## Smap2 Stromal membrane-associated protein 2 in Mus musculus

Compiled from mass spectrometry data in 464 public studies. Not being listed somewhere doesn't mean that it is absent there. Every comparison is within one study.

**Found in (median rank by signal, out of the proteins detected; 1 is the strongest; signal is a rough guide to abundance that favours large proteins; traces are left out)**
* liver sinusoidal endothelial cells | rank 350 of 6500 (1 study)
* liver endothelial cells | rank 420 of 4100 (1 study)
* cultured microglia | rank 800 of 7000 (1 study)
* spleen B cells | rank 850 of 5900 (2 studies, 710 to 990)
* nucleus accumbens | rank 840 of 5400 (1 study)
* B cells | rank 940 of 6000 (3 studies, 890 to 2200)
* activated B cells | rank 1100 of 7800 (2 studies, 940 to 1200)
* mast cells | rank 990 of 6600 (1 study)
* mini-oocytes | rank 960 of 6000 (1 study)
* microglia | rank 950 of 6000 (9 studies, middle half 620 to 1100)
* femur | rank 980 of 6200 (1 study)
* pelvis | rank 1100 of 6100 (1 study)
* peritoneal macrophages | rank 1200 of 6800 (1 study)
* inhibitory forebrain neurons | rank 890 of 3800 (1 study)
* pancreatic islets | rank 1100 of 5900 (5 studies, 990 to 1400)
* forearm bone | rank 1200 of 6400 (1 study)
* splenic red pulp macrophages | rank 1300 of 6400 (1 study)
* marginal zone B cells | rank 1200 of 4900 (1 study)
* splenic marginal zone B cells | rank 1200 of 4900 (1 study)
* hypothalamus | rank 1400 of 6200 (6 studies, 1200 to 2300)
* gonadal white adipocytes | rank 1500 of 7600 (1 study)
* preCFU-E bone marrow progenitors | rank 1200 of 4400 (1 study)
* forebrain excitatory neurons | rank 1200 of 4700 (1 study)
* bone marrow neutrophils | rank 1100 of 4000 (3 studies, 1100 to 1600)
* intestinal crypts | rank 1200 of 4100 (1 study)
* natural killer cells | rank 1200 of 4600 (2 studies, 630 to 1800)
* olfactory bulb | rank 1000 of 2800 (1 study)
* calvaria | rank 1300 of 4600 (1 study)
* reticulocytes | rank 990 of 2500 (1 study)
* dorsal root ganglion macrophages | rank 860 of 1900 (1 study)
* spleen | rank 1600 of 6300 (12 studies, middle half 1200 to 2100)
* preMegE bone marrow progenitors | rank 1300 of 4200 (1 study)
* cytotoxic T cells | rank 1700 of 6600 (5 studies, 1200 to 1800)
* cerebral cortex | rank 1700 of 6500 (10 studies, middle half 1400 to 2100)
* bone marrow-derived macrophages | rank 1600 of 6100 (9 studies, middle half 1500 to 2100)
* bone marrow | rank 1800 of 7600 (2 studies, 1500 to 2100)
* bone marrow inflammatory monocytes | rank 1800 of 6700 (1 study)
* prefrontal cortex | rank 1600 of 5600 (4 studies, 1400 to 1900)
* midbrain | rank 1600 of 5100 (1 study)
* thalamus | rank 2100 of 8800 (1 study)
* γδT17 cells | rank 1800 of 6100 (1 study)
* lymph node T cells | rank 1900 of 7000 (1 study)
* sublingual gland | rank 1400 of 3900 (1 study)
* primary neurons | rank 2200 of 9200 (1 study)
* naive CD8+ T cells | rank 1600 of 4700 (2 studies, 940 to 2300)
* brainstem | rank 1700 of 5000 (2 studies, 1600 to 1700)
* synovial fluid cells | rank 1300 of 3100 (1 study)
* frontal cortex | rank 1500 of 4200 (1 study)
* spinal cord macrophages | rank 2200 of 8400 (1 study)
* CD8+ T cells | rank 1900 of 6500 (14 studies, middle half 1700 to 2500)
* hippocampus | rank 1600 of 4500 (29 studies, middle half 1400 to 1900)
* dentate gyrus | rank 1500 of 3800 (2 studies, 1500 to 1600)
* kidney glomerulus | rank 2300 of 8800 (1 study)
* cortical neurons | rank 1900 of 5500 (7 studies, 1200 to 2500)
* alveolar macrophages | rank 1600 of 4000 (1 study)
* full-grown oocytes | rank 1600 of 3800 (2 studies, 1000 to 2200)
* brain | rank 1900 of 5300 (36 studies, middle half 1400 to 2100)
* cortical GFP-negative cells | rank 1600 of 3900 (2 studies, 1300 to 1900)
* cortex | rank 1700 of 4200 (3 studies, 710 to 1900)
* BV-2 cells | rank 2000 of 6000 (5 studies, 1300 to 3800)
* corpus callosum | rank 1900 of 5100 (2 studies)
* macrophages | rank 1900 of 5500 (2 studies, 1700 to 2200)
* dentate gyrus granule cell layer | rank 1600 of 3700 (1 study)
* spinal cord | rank 1500 of 3300 (5 studies, 1100 to 2100)
* lens fiber cells | rank 1300 of 2400 (1 study)
* cerebellum | rank 1800 of 4400 (8 studies, middle half 1600 to 1900)
* subcutaneous white adipose tissue | rank 2100 of 6100 (3 studies, 1900 to 3500)
* bone marrow monocytes | rank 1800 of 4100 (1 study)
* immortalized bone marrow-derived macrophages | rank 1900 of 4800 (4 studies, 1600 to 3200)
* lung | rank 2200 of 6500 (12 studies, middle half 1800 to 2700)
* embryonic cerebral cortex | rank 2200 of 6200 (2 studies, 1700 to 2700)
* RAW264.7 cells | rank 2100 of 5300 (3 studies, 2000 to 2600)
* striatum | rank 2000 of 5100 (7 studies, 780 to 2500)
* brain endothelial cells | rank 2100 of 5500 (3 studies, 2100 to 3300)
* peritoneal exudate cells | rank 2000 of 4700 (1 study)
* muscle | rank 1700 of 3500 (1 study)
* activated splenocytes | rank 2100 of 5000 (1 study)
* hippocampal neurons | rank 2500 of 7300 (2 studies, 1400 to 3600)
* submandibular gland | rank 1800 of 3900 (1 study)
* T cells | rank 2300 of 6100 (3 studies, 1800 to 2300)
* CD4+ T cells | rank 2500 of 7100 (7 studies, 1600 to 3600)
* abscess interface (Mus musculus with Staphylococcus aureus) | rank 1400 of 2200 (1 study)
* round spermatids | rank 2300 of 6100 (2 studies, 2200 to 2400)
* bone marrow pro/pre-B cells | rank 1900 of 4200 (1 study)
* dorsal root ganglion | rank 2800 of 8800 (2 studies, 2700 to 2900)
* BMA3.1A7 cells | rank 2300 of 5500 (1 study)
* preosteoclasts | rank 2300 of 5600 (1 study)
* lung neutrophils | rank 2000 of 4000 (2 studies, 1400 to 2500)
* lineage-negative bone marrow cells | rank 2000 of 4000 (1 study)
* liver | rank 2300 of 5400 (58 studies, middle half 2100 to 2600)
* bone marrow-derived dendritic cells (Mus musculus with Murine coronavirus) | rank 1600 of 2600 (1 study)
* Th2 cells | rank 2700 of 7100 (1 study)
* kidney tubules | rank 2500 of 6100 (2 studies)
* sciatic nerve | rank 2600 of 6700 (4 studies, 1400 to 3400)
* thymus | rank 2800 of 7800 (3 studies, 2100 to 3100)
* embryo head | rank 2800 of 7400 (1 study)
* blood myeloid cells | rank 2500 of 6000 (1 study)
* glomerulus | rank 2500 of 6100 (3 studies, 1200 to 2800)
* lung tumor | rank 2300 of 5000 (2 studies, 1600 to 3000)
* MII oocytes | rank 2400 of 5200 (2 studies)
* bone marrow-derived dendritic cells | rank 1800 of 2900 (2 studies, 1700 to 1900)
* forebrain | rank 2900 of 7600 (1 study)
* pre-B cells | rank 1800 of 3000 (2 studies, 1500 to 2200)
* spleen T cells | rank 1900 of 3300 (1 study)
* immortalized macrophages | rank 2300 of 4900 (1 study)
* spinal cord stem cell cultures | rank 2900 of 7700 (1 study)
* hepatocytes | rank 2900 of 7600 (3 studies, 2000 to 5200)
* kidney | rank 2700 of 6700 (10 studies, middle half 2500 to 3200)
* ventral tegmental area | rank 1900 of 3200 (1 study)
* cortical neurons (Mus musculus with West Nile virus) | rank 2400 of 4800 (1 study)
* blood progenitor cells | rank 3100 of 8300 (1 study)
* late 1-cell embryo | rank 2500 of 5200 (2 studies, 2400 to 2500)
* subcutaneous adipose tissue | rank 2700 of 6200 (2 studies, 1900 to 3500)
* visceral adipose tissue | rank 2800 of 6300 (2 studies, 2400 to 3100)
* neuroblastoma tumor | rank 3200 of 8200 (2 studies, 2500 to 3900)
* C2C12 cells | rank 3000 of 7200 (1 study)
* right ventricle | rank 2500 of 4900 (3 studies, 2200 to 3400)
* colon | rank 3200 of 8200 (4 studies, 1500 to 4300)
* testis | rank 3200 of 7800 (4 studies, 2900 to 4500)
* spermatocytes | rank 3000 of 7000 (1 study)
* left atrium | rank 2700 of 5300 (2 studies, 1800 to 3500)
* oocytes | rank 2200 of 3700 (3 studies, 1300 to 2300)
* small intestine | rank 3100 of 6900 (1 study)
* spermatogonia | rank 3200 of 7300 (1 study)
* epididymal white adipose tissue | rank 2900 of 6200 (3 studies, 1600 to 3000)
* heart | rank 2600 of 4800 (11 studies, middle half 2300 to 3000)
* colon epithelial cells | rank 3200 of 7300 (2 studies)
* pancreas | rank 3200 of 7400 (2 studies, 3000 to 3500)
* jejunum | rank 3100 of 6700 (2 studies, 2500 to 3700)
* stomach | rank 3300 of 7700 (3 studies, 3300 to 3500)
* left ventricle | rank 2600 of 4900 (4 studies, 2100 to 3000)
* blastocyst | rank 2700 of 5200 (2 studies, 2700 to 2800)
* osteoclasts | rank 2200 of 3400 (1 study)
* Hoxb8-derived neutrophils | rank 2400 of 3900 (1 study)
* soleus muscle | rank 2700 of 4900 (4 studies, 2300 to 3500)
* heart left ventricle | rank 2700 of 5000 (3 studies, 2400 to 3100)
* J774A.1 cells | rank 3000 of 5900 (1 study)
* Ba/F3 cells | rank 2900 of 5700 (1 study)
* AML cells | rank 2900 of 5600 (1 study)
* cultured hippocampal neurons | rank 2600 of 4400 (1 study)
* glomerular endothelial cells | rank 2500 of 4000 (1 study)
* colon epithelium (Mus musculus with Citrobacter rodentium) | rank 3100 of 6300 (1 study)
* cortico-hippocampal neurons | rank 2400 of 3800 (1 study)
* adipose tissue | rank 3200 of 6500 (1 study)
* cortical cultures | rank 2600 of 4200 (1 study)
* right atrium | rank 2900 of 5500 (2 studies, 2100 to 3800)
* posterior presomitic mesoderm | rank 3400 of 7400 (1 study)
* anterior presomitic mesoderm | rank 3500 of 7500 (1 study)
* late 2-cell embryo | rank 2900 of 5200 (2 studies, 2600 to 3200)
* circle of Willis | rank 2500 of 4000 (1 study)
* hippocampal CA pyramidal cell layer | rank 2500 of 3800 (1 study)
* C2C12 myotubes | rank 2500 of 3800 (3 studies, 2300 to 3600)
* GT1-7 cells | rank 2500 of 3700 (1 study)
* fetal liver HSPCs | rank 2500 of 3800 (1 study)
* mesangial cells | rank 2400 of 3500 (1 study)
* peritoneal mast cells | rank 2800 of 4700 (1 study)
* aorta | rank 2700 of 4400 (3 studies, 2300 to 2800)
* brown adipose tissue | rank 3000 of 5300 (3 studies, 2200 to 4000)
* fibroblasts | rank 3300 of 6400 (2 studies, 3300 to 3400)
* Paneth cells | rank 2800 of 4600 (1 study)
* retina | rank 2900 of 4800 (7 studies, 1500 to 4200)
* Paneth cells (Mus musculus with Salmonella enterica) | rank 2900 of 4600 (1 study)
* MutuDC cells | rank 3400 of 6400 (1 study)
* somites | rank 3700 of 7500 (1 study)
* small cell lung cancer cells | rank 3300 of 5700 (1 study)
* ovary | rank 3600 of 6900 (2 studies, 3300 to 3900)
* activated CD4+ T cells | rank 3000 of 4600 (2 studies, 2700 to 3200)
* hepatoma cells | rank 4100 of 8600 (1 study)
* embryonic stem cells | rank 3500 of 6200 (10 studies, middle half 3300 to 4300)
* liver-recruited macrophages | rank 3000 of 4600 (1 study)
* hematopoietic progenitor cells | rank 3600 of 6600 (1 study)
* intestine | rank 3900 of 7800 (2 studies, 2300 to 5500)
* NIH-3T3 cells | rank 3300 of 5700 (5 studies, 1500 to 4600)
* MIN6 cells | rank 4100 of 8300 (1 study)
* Hepa 1-6 cells | rank 3900 of 7800 (1 study)
* Th17 cells | rank 3000 of 4600 (2 studies, 2100 to 4000)
* cardiomyocytes | rank 3400 of 5800 (2 studies, 2700 to 4100)
* tenocytes | rank 3600 of 6200 (1 study)
* calvarial osteoblasts | rank 3200 of 4800 (1 study)
* small intestine epithelium | rank 3200 of 4900 (1 study)
* neocortex | rank 3400 of 5100 (1 study)
* embryonic fibroblasts | rank 3900 of 6800 (11 studies, middle half 3300 to 4400)
* Hoxb8 progenitor cells | rank 3300 of 4800 (1 study)
* CGR8 cells | rank 3700 of 6000 (1 study)
* cardiac outflow tract | rank 3900 of 6200 (1 study)
* paw skin | rank 4100 of 6900 (2 studies, 3800 to 4400)
* MH22a cells | rank 3900 of 6300 (1 study)
* glomeruli | rank 4900 of 9700 (1 study)
* muscle stem cells | rank 4100 of 6900 (1 study)
* MEF cells | rank 3600 of 5100 (1 study)
* thoracic aorta | rank 4400 of 7900 (1 study)
* lung adenocarcinoma cells | rank 3700 of 5500 (1 study)
* large intestine | rank 4300 of 7300 (1 study)
* ML-1 cells | rank 4300 of 7000 (1 study)
* B16 cells | rank 3800 of 5600 (1 study)
* LLC cells | rank 3800 of 5500 (1 study)
* IMG microglial cells | rank 4500 of 7700 (2 studies, 4500 to 4600)
* astrocytes | rank 4000 of 6100 (1 study)
* gonadal adipose tissue | rank 4200 of 6400 (1 study)
* LM3 cells | rank 4000 of 5800 (1 study)
* pluripotent stem cells | rank 4600 of 7000 (1 study)
* skeletal muscle | rank 4800 of 7500 (2 studies, 4600 to 5100)
* lung fibroblasts | rank 4700 of 7100 (1 study)
* intestinal epithelial cells | rank 5000 of 7300 (1 study)

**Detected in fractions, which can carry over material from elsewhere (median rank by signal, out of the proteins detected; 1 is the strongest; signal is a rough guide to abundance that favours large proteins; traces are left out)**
* bone marrow-derived dendritic cells, phagosomes | rank 390 of 2300 (1 study)
* liver, extracellular matrix | rank 580 of 2800 (1 study)
* bone marrow-derived macrophages, phagosomes | rank 600 of 2100 (1 study)
* bone marrow neutrophils, neutrophil extracellular traps | rank 940 of 4600 (1 study)
* bone marrow, cytoplasm | rank 1300 of 7300 (1 study)
* cerebral cortex, synaptosomes | rank 1400 of 8100 (1 study)
* brain and spinal cord, myelin | rank 1100 of 4400 (1 study)
* cerebral cortex, synaptoneurosomes | rank 1600 of 8600 (1 study)
* bone marrow, membranes | rank 1600 of 8500 (1 study)
* hippocampus, synaptosomes | rank 1500 of 6600 (2 studies, 1300 to 1600)
* kidney, nuclear extract | rank 1600 of 7200 (1 study)
* brain microvessels, microvascular fragments | rank 1900 of 9100 (1 study)
* cerebral cortex, cytosol | rank 1800 of 8200 (1 study)
* hippocampus, cytosol | rank 1800 of 7800 (1 study)
* liver, nuclear extract | rank 1800 of 6500 (1 study)
* cortical neuron soma, soma | rank 1700 of 5800 (1 study)
* striatum, synaptosomes | rank 2200 of 7800 (1 study)

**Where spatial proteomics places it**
* cytoplasm | liver

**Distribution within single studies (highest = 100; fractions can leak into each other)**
* spleen 100, thymus 36, lung 36
* cultured microglia 100, microglia 71, BV-2 cells 18
* brain 100, liver 54, kidney 47
* brain 100, spleen 70, bone marrow 70, liver 59, down to gonadal adipose tissue 26
* dorsal spinal cord 100, sciatic nerve 92, dorsal root ganglion 68, paw skin 26
* fractions of neural stem cells: whole 100, cytosol 43, nucleus 33

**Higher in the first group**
* immortalized adult-derived mouse microglial (IMG) cells; interleukin-4 (24 h) vs untreated, in wild type cells: 2.5x (n=3)
* immortalized adult-derived mouse microglial (IMG) cells; interleukin-4 (24 h) vs untreated, in Kdm5b knockout cells: 2.5x (n=3)
* whole lenses of 6-week-old C57BL/6 mice; Crybb3 promoter deletion vs wild type, 6 weeks old: quantified only in 6 wk KO (n=2)
* leukemia stem cell-enriched GFP+Kit+ bone marrow cells from mice transplanted with LSK cells transduced with an oncogene; AML1-ETO-driven vs MLL-AF9-driven leukemia: 3.3x (n=4)
* quiescent primary lung fibroblasts from mice, grown to confluence in culture; 32 °C vs 37 °C, both in 350 mOsm/l medium: 1.4x (n=2)
* MutuDC dendritic cell line from mouse; CpG vs mock: 2.2x (n=3)
* mouse RAW264.7 macrophage cell line; IL-4 (48 h) vs untreated: 2.3x (n=3, technical repeats)
* sorted male germ cells from mouse testis; zygotene vs leptotene spermatocytes: 2x (n=3)
* visceral white adipose tissue of adult male C57BL/6 mice; high-fat diet vs control diet: 2x (n=6)

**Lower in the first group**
* primary B cells from mouse lymph nodes; activated vs naive: 2.3x (n=3)
* CD19+ B cells sorted from lymph nodes of adult C57BL/6 mice; LPS and IL-4 (24 h) vs naive: 1.6x (n=3)
* B cells purified from lymph nodes of adult C57BL/6 mice; anti-CD40 + IL-4 (40 h) vs naive: 2.3x (n=3)
* B cells purified from lymph nodes of adult C57BL/6 mice; anti-IgM (40 h) vs naive: 3.7x (n=3)
* B cells purified from lymph nodes of adult C57BL/6 mice; anti-IgM + anti-CD40 (40 h) vs naive: 3.4x (n=3)
* B cells purified from lymph nodes of adult C57BL/6 mice; anti-IgM + anti-CD40 + IL-4 (40 h) vs naive: 3.1x (n=3)
* B cells purified from lymph nodes of adult C57BL/6 mice; anti-IgM + IL-4 (40 h) vs naive: 3.9x (n=3)
* single pre-implantation mouse embryos; FOXO inhibitor vs none, both under mTOR inhibitor for 5 days: 1.7x (n=4)
* single pre-implantation mouse embryos; FOXO inhibitor vs none, both with L-carnitine under mTOR inhibitor for 5 days: 1.6x (n=5)
* membrane fraction of bone marrow cells from INR leukemic mice cultured ex vivo; methyl beta-cyclodextrin (6 h) vs vehicle: 1.7x (n=3)
* membrane fraction of bone marrow cells from INR leukemic mice cultured ex vivo; methyl beta-cyclodextrin (24 h) vs vehicle: 2x (n=3)
* sorted CD45-intermediate B220-intermediate IgM-negative pro- and pre-B cell precursors from bone marrow of mice; leukemia with homozygous mutant IL7R vs control pro/pre-B cells: 1.9x (n=3)
* primary CD4+ T cells from mice transduced with an empty vector; CD3/CD28 activation for 48 h vs non-stimulated, empty vector: 1.6x (n=4)
* EpCAM+ colonic epithelial cells sorted from distal colon of C57BL/6 mice; wild-type C. rodentium-attached cells (6 dpi) vs uninfected: 1.7x (n=3)
* EpCAM+ colonic epithelial cells sorted from distal colon of C57BL/6 mice; CRM12 C. rodentium-attached cells (6 dpi) vs uninfected: 1.7x (n=3)
* mouse embryonic fibroblasts and early iPSC colonies during reprogramming with Yamanaka factors; CYLD-deficient vs wild-type, day 3 of reprogramming: 1.6x (n=3)
* mouse embryonic fibroblasts and early iPSC colonies during reprogramming with Yamanaka factors; CYLD-deficient vs wild-type, day 4 of reprogramming: 1.6x (n=3)
* inguinal white adipose tissue of adult male C57BL/6J mice; high-fat diet-induced obesity vs chow-fed control: 1.7x (n=5)
* mouse embryonic fibroblast (MEF) cells; osmotic stress (sucrose 450 mosm/L, 24 h) vs control medium, both Bpgm knockdown: 1.8x (n=5)
* mouse NIH-3T3 fibroblasts; valinomycin with oleic acid vs valinomycin alone: quantified only in Valinomycin (n=3)
* subcutaneous white adipose tissue of male C57BL/6J mice; cold (5 °C) vs thermoneutral (30 °C), 3 weeks: 1.6x (n=5)

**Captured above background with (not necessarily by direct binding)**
* anti-AP-2 alpha and control IgG immunoprecipitates from cerebellum of 8-week-old wild-type mice; AP-2 alpha immunoprecipitation vs control IgG immunoprecipitation: quantified only in AP-2 alpha IP (n=4)
* anti-AP-2α pull-downs from embryonic mouse telencephalon (cortex) lysates vs anti-IgG pull-downs from embryonic mouse telencephalon (cortex) lysates; AP-2α pull-down vs control IgG: quantified only in AP-2α pull-down (n=5)
* streptavidin pull-downs from medial forebrain bundle of adult mice with APEX2 expressed in dopaminergic neurons; APEX2 labeling vs APEX2-negative control: quantified only in MFB APEX2 (n=4)
* streptavidin pull-downs from somatosensory cortex of Tlx3-Cre mice (layer 5 IT neurons); PSD-targeted TurboID vs no TurboID: 2.1x (n=2)
* streptavidin pull-downs from striatum of adult mice with APEX2 expressed in dopaminergic neurons; APEX2 labeling vs APEX2-negative control: 10x (n=4)
* streptavidin pull-downs from ventral midbrain of adult mice with APEX2 expressed in dopaminergic neurons; APEX2 labeling vs APEX2-negative control: quantified only in VM APEX2 (n=4)

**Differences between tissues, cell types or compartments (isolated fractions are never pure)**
* extracellular vesicles from mouse 4T1 breast cancer cells; MoVes vs small EVs: 2x lower (n=3)
* Mus musculus; GFP-positive interneurons vs GFP-negative cells, both sham: 2.6x lower (n=6)
* Mus musculus; dentate gyrus granule cells vs CA pyramidal cells: 2.4x higher (n=2)
* Mus musculus; kidney vs brain: 2.1x lower (n=2)
* Mus musculus; liver vs brain: 1.9x lower (n=2)
* mouse neural stem cells; nucleus vs whole cell input: 2.8x lower (n=4)
* Mus musculus; thymus vs spleen: 3.2x lower (n=3)

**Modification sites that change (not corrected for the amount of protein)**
* S216 phosphorylation (Q7TN29): quiescent primary lung fibroblasts from mice, grown to confluence in culture; 32 °C vs 37 °C, both in 350 mOsm/l medium: 1.3x higher (n=2)
* S219 phosphorylation (Q7TN29): mouse 3T3-L1 adipocytes differentiated in culture; antimycin A vs untreated, both insulin-stimulated: 1.5x lower (n=4)
* S219 phosphorylation (Q7TN29): mouse Ba/F3 cells expressing FLT3-ITD with the insertion in the juxtamembrane domain; quizartinib (24 h) vs untreated: 1.9x higher (n=4)
* S219 phosphorylation (Q7TN29): cultured hippocampal neurons from mouse embryos (DIV21); high KCl (56 mM, 5 min) vs low KCl (5.6 mM, 5 min): 4.1x lower (n=4)
* S239 phosphorylation (Q7TN29): mouse Ba/F3 cells expressing FLT3-ITD with the insertion in the juxtamembrane domain; quizartinib (24 h) vs untreated: 2.4x higher (n=4)
* S239 phosphorylation (Q7TN29): cultured hippocampal neurons from mouse embryos (DIV21); high KCl (56 mM, 5 min) vs low KCl (5.6 mM, 5 min): 1.5x lower (n=4)
* Y96 phosphorylation (Q7TN29): mouse NMuMG mammary epithelial cells stably expressing the indicated construct; Fgfr2 lacking exon 18 overexpression vs GFP: quantified only in Fgfr2-dE18 (n=4)
* Y96 phosphotyrosine (Q7TN29): mouse NMuMG mammary epithelial cells stably expressing the indicated construct; Fgfr2 lacking exon 18 vs full-length Fgfr2: 2.1x higher (n=3)